TG 66:6

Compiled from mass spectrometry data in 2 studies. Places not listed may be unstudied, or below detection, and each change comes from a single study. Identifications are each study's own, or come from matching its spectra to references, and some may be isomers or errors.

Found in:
Hep3B cells (Homo sapiens)	1 study
inguinal adipose tissue (Mus musculus)	1 study
perigonadal adipose tissue (Mus musculus)	1 study